## Cnot1 (CCR4-NOT transcription complex subunit 1) in Mus musculus (entries 1 to 178 of 356)

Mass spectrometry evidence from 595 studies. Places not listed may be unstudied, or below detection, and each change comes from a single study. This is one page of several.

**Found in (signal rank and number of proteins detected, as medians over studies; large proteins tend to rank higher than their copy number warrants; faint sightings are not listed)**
- embryo head; #130 of 7400 (1 study)
- activated CD4+ T cells; #120 of 4600 (2 studies)
- MH22a cells; #170 of 6300 (1 study)
- B16-F10 cells; #210 of 7400 (1 study)
- NSC-34 cells; #250 of 6300 (1 study)
- Th2 cells; #270 of 7200 (2 studies, 94 to 450)
- ML-1 cells; #280 of 7000 (1 study)
- B16 cells; #290 of 5600 (1 study)
- lymph node T cells; #360 of 7000 (1 study)
- spermatocytes; #410 of 7000 (1 study)
- LLC cells; #360 of 5500 (1 study)
- spermatogonia; #410 of 5900 (2 studies, 340 to 480)
- cortical neurons (Mus musculus with West Nile virus); #410 of 4800 (1 study)
- somites; #510 of 7500 (1 study)
- anterior presomitic mesoderm; #550 of 7500 (1 study)
- activated B cells; #580 of 7800 (2 studies, 480 to 680)
- posterior presomitic mesoderm; #590 of 7400 (1 study)
- lung fibroblasts; #590 of 7100 (1 study)
- mini-oocytes; #550 of 6000 (1 study)
- spleen B cells; #570 of 5900 (2 studies)
- cortical astrocytes; #610 of 6500 (1 study)
- gastruloids; #540 of 5000 (1 study)
- N9 microglia; #610 of 6300 (1 study)
- bone marrow pro/pre-B cells; #510 of 4200 (1 study)
- fibroblasts; #650 of 6400 (2 studies, 450 to 840)
- spinal cord neural stem cells; #600 of 5400 (1 study)
- cytotoxic T cells; #670 of 6600 (5 studies, 570 to 900)
- dendritic cells; #200 of 560 (1 study)
- head; #640 of 5800 (1 study)
- γδT17 cells; #660 of 6100 (1 study)
- embryo; #620 of 5400 (2 studies, 550 to 690)
- muscle satellite cells; #440 of 2700 (1 study)
- primary neurons; #820 of 9200 (1 study)
- neocortex; #620 of 5100 (1 study)
- KPK cells; #530 of 3700 (1 study)
- MutuDC cells; #710 of 6400 (1 study)
- glomeruli; #870 of 9700 (1 study)
- blood progenitor cells; #800 of 8300 (1 study)
- Th17 cells; #600 of 4600 (2 studies, 380 to 830)
- B cells; #710 of 6000 (3 studies, 130 to 1100)
- germinal vesicle oocytes; #570 of 3800 (2 studies, 390 to 740)
- LM3 cells; #720 of 5800 (1 study)
- retinal progenitor cells; #670 of 4700 (1 study)
- AML cells; #740 of 5600 (1 study)
- activated splenocytes; #700 of 5000 (1 study)
- naive CD4+ T cells; #580 of 3500 (4 studies, 200 to 1300)
- immortalized macrophages; #720 of 4900 (1 study)
- spinal cord macrophages; #940 of 8400 (1 study)
- KP-1 cells; #640 of 3600 (1 study)
- blood myeloid cells; #830 of 6000 (1 study)
- NCU10K cells; #650 of 3600 (1 study)
- thalamus; #1000 of 8800 (1 study)
- full-grown oocytes; #620 of 3200 (2 studies, 530 to 710)
- MII oocytes; #810 of 5200 (3 studies, 660 to 810)
- T cells; #890 of 6100 (3 studies, 400 to 1300)
- late 1-cell embryo; #830 of 5200 (2 studies, 780 to 870)
- iKras PDAC cells; #820 of 5100 (1 study)
- embryonic stem cells; #820 of 4900 (26 studies, middle half 550 to 1200)
- Ba/F3 cells; #830 of 4900 (3 studies, 680 to 880)
- colon epithelial cells; #820 of 4700 (5 studies, 360 to 2400)
- lung tumor; #860 of 5000 (2 studies, 600 to 1100)
- E0771 cells; #950 of 6000 (1 study)
- late 2-cell embryo; #890 of 5200 (2 studies, 810 to 960)
- tail tendon; #600 of 2300 (1 study)
- preosteoclasts; #950 of 5600 (1 study)
- spinal cord stem cell cultures; #910 of 4900 (1 study)
- testis; #940 of 5200 (9 studies, middle half 730 to 1900)
- NIH-3T3 cells; #910 of 4900 (7 studies, 570 to 2400)
- forebrain; #1200 of 7600 (1 study)
- neural progenitor cells; #910 of 4600 (2 studies, 900 to 930)
- granulosa cells; #770 of 3200 (1 study)
- blastocyst; #910 of 4300 (4 studies, 830 to 2200)
- thymus; #1200 of 7800 (3 studies, 980 to 1500)
- spleen T cells; #820 of 3300 (1 study)
- podocytes; #1000 of 5500 (2 studies, 800 to 1300)
- preCFU-E bone marrow progenitors; #950 of 4400 (1 study)
- preMegE bone marrow progenitors; #920 of 4200 (1 study)
- Neuro-2a cells; #1200 of 6900 (3 studies, 980 to 2100)
- circle of Willis; #920 of 4000 (1 study)
- naive CD8+ T cells; #1000 of 4700 (2 studies, 840 to 1200)
- 1-cell embryo; #650 of 2000 (2 studies, 560 to 740)
- MPC3 cells; #740 of 2500 (1 study)
- CD4+ T cells; #1200 of 6600 (8 studies, middle half 790 to 1400)
- liver sinusoidal endothelial cells; #1200 of 6500 (1 study)
- ileum; #1200 of 6100 (1 study)
- CLU177 cells; #960 of 4100 (1 study)
- T-cell blasts; #980 of 4100 (1 study)
- reticulocytes; #680 of 2000 (1 study)
- MIN6 cells; #1200 of 5600 (2 studies, 780 to 1500)
- skin fibroblasts; #1100 of 5400 (1 study)
- colon epithelium (Mus musculus with Citrobacter rodentium); #1200 of 6300 (1 study)
- bEnd.3 cells; #1200 of 5300 (2 studies, 920 to 1400)
- pancreatic epithelial cells; #1200 of 5400 (1 study)
- pluripotent stem cells; #1300 of 7000 (1 study)
- cecal submucosal edema; #740 of 2100 (1 study)
- hepatoma cells; #1500 of 8600 (1 study)
- round spermatids; #1300 of 6100 (2 studies, 710 to 1900)
- cortical cultures (Mus musculus with Human alphaherpesvirus 1); #1100 of 4100 (1 study)
- oocytes; #740 of 2000 (8 studies, middle half 430 to 1000)
- distal colon; #1300 of 6000 (1 study)
- dorsal root ganglion; #1500 of 7900 (3 studies, 1300 to 1800)
- proximal colon; #1300 of 5900 (1 study)
- lung neutrophils; #1100 of 4200 (1 study)
- bone marrow-derived macrophages; #1400 of 6100 (9 studies, middle half 600 to 2000)
- Hepa 1-6 cells; #1500 of 7800 (1 study)
- alveolar macrophages; #1100 of 4000 (1 study)
- 2-cell embryo; #760 of 1800 (2 studies, 670 to 850)
- prefrontal cortex; #1300 of 5600 (4 studies, 620 to 2000)
- metaphase II oocytes; #720 of 1600 (1 study)
- pericytes; #1300 of 5000 (1 study)
- bone marrow monocytes; #1200 of 4100 (1 study)
- forebrain excitatory neurons; #1300 of 4700 (1 study)
- lung; #1500 of 6300 (15 studies, middle half 900 to 2400)
- 8-cell embryo; #800 of 1900 (4 studies, 720 to 870)
- cortico-hippocampal neurons; #1100 of 3800 (1 study)
- kidney medullary cells; #1200 of 4200 (1 study)
- 4-cell embryo; #840 of 2000 (3 studies, 700 to 970)
- CD8+ T cells; #1500 of 6500 (14 studies, middle half 840 to 2000)
- spleen; #1500 of 6300 (12 studies, middle half 1000 to 1900)
- liver endothelial cells; #1200 of 4100 (1 study)
- mesangial cells; #1100 of 3500 (1 study)
- heart left ventricle; #1400 of 5100 (2 studies, 1200 to 1500)
- peritoneal mast cells; #1300 of 4700 (1 study)
- blood basophils; #1200 of 3700 (1 study)
- colon (Mus musculus with Citrobacter rodentium); #1300 of 4700 (1 study)
- neural retina; #1500 of 6200 (2 studies, 1100 to 1900)
- embryonic fibroblasts; #1400 of 5500 (23 studies, middle half 1000 to 1900)
- lung adenocarcinoma cells; #1400 of 5500 (1 study)
- lineage-negative bone marrow cells; #1200 of 4000 (1 study)
- cardiac outflow tract; #1500 of 6200 (1 study)
- AML12 cells; #1200 of 4100 (3 studies, 860 to 1200)
- glomerular endothelial cells; #1200 of 4000 (1 study)
- mIMCD-3 cells; #1400 of 5100 (2 studies, 1200 to 1600)
- cerebral microvessels; #950 of 2300 (1 study)
- cortical cultures; #1300 of 4200 (1 study)
- ovary; #1700 of 6900 (2 studies, 1100 to 2200)
- MEF cells; #1400 of 5100 (1 study)
- neural stem cells; #1300 of 4000 (3 studies, 800 to 1700)
- C2C12 cells; #1700 of 7200 (1 study)
- muscle stem cells; #1600 of 5900 (2 studies, 870 to 2200)
- pancreatic islets; #1700 of 7200 (4 studies, 1400 to 2500)
- cortical neurons; #1500 of 5500 (7 studies, 390 to 2100)
- kidney glomerulus; #2000 of 8800 (1 study)
- intestinal crypt (Paneth cell-enriched); #660 of 1000 (1 study)
- sublingual gland; #1300 of 3900 (1 study)
- pre-B cells; #1100 of 3000 (2 studies, 700 to 1600)
- bone marrow neutrophils; #1400 of 4000 (3 studies, 900 to 2300)
- RAW264.7 cells; #1600 of 5300 (3 studies, 1100 to 2300)
- natural killer cells; #1500 of 4600 (2 studies, 1000 to 1900)
- embryonic cerebral cortex; #1700 of 6200 (2 studies, 1400 to 2000)
- morula; #880 of 1600 (3 studies, 810 to 970)
- tenocytes; #1700 of 6200 (1 study)
- CGR8 cells; #1700 of 6000 (1 study)
- immortalized bone marrow-derived macrophages; #1500 of 4800 (4 studies, 700 to 2300)
- Pfa1 cells; #1400 of 4100 (1 study)
- marginal zone B cells; #1500 of 4900 (1 study)
- splenic marginal zone B cells; #1600 of 4900 (1 study)
- astrocytes; #1800 of 6800 (2 studies, 1600 to 2100)
- peritoneal exudate cells; #1500 of 4700 (1 study)
- retina; #1500 of 4600 (8 studies, middle half 550 to 1900)
- intestinal organoids; #1600 of 4600 (3 studies, 1200 to 1700)
- primary myoblasts; #1600 of 5000 (2 studies, 1500 to 1800)
- brain; #1700 of 5600 (37 studies, middle half 1200 to 2400)
- subcutaneous adipose tissue; #2200 of 8700 (1 study)
- paw skin; #1900 of 6900 (2 studies, 1500 to 2300)
- hippocampal neurons; #2000 of 7300 (2 studies, 1500 to 2500)
- gastric epithelial cells; #1600 of 4400 (1 study)
- inhibitory forebrain neurons; #1500 of 3800 (1 study)
- hepatocytes; #2000 of 7100 (2 studies, 620 to 3400)
- RAW264.7 cells (Mus musculus with Streptococcus suis); #1300 of 2800 (1 study)
- BMA3.1A7 cells; #1800 of 5500 (1 study)
- dentate gyrus granule cell layer; #1500 of 3700 (1 study)
- Hoxb8-FL cells; #1200 of 2600 (1 study)
- leukemia stem cells; #1900 of 6100 (2 studies, 1500 to 2300)
- large intestine; #2100 of 7300 (1 study)
- Hoxb8 progenitor cells; #1700 of 4800 (1 study)
- bone marrow; #1600 of 4400 (4 studies, 1100 to 1900)
- cerebellum; #1900 of 6000 (7 studies, 460 to 2300)